== ATP5IF1 (ATPase inhibitor, mitochondrial), Bos taurus ==

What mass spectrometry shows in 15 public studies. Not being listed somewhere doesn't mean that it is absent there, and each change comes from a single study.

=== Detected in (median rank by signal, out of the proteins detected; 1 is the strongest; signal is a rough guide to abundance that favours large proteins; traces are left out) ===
  rumen wall: no. 100 of 560 (1 study)
  testis: no. 300 of 4400 (1 study)
  myoblasts: no. 380 of 4800 (1 study)
  sperm: no. 270 of 2000 (2 studies, 250 to 300)
  MDBK cells (Bos taurus with Caprine alphaherpesvirus 1): no. 570 of 3100 (1 study)
  oocytes: no. 270 of 700 (2 studies, 150 to 390)
  MDBK cells: no. 600 of 3100 (1 study)
  liver: no. 410 of 720 (1 study)
  skeletal muscle: no. 590 of 940 (1 study)
  cerebral cortex: no. 760 of 1200 (1 study)
  arcuate nucleus: no. 1700 of 4300 (1 study)
  rumen epithelium: no. 1600 of 3000 (1 study)
  kidney: no. 3200 of 5200 (1 study)

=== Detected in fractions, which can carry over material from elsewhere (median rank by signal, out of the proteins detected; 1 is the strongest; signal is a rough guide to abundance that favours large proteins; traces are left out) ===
  heart, mitochondria: no. 260 of 3500 (1 study)
  rod outer segments, membranes: no. 300 of 2900 (1 study)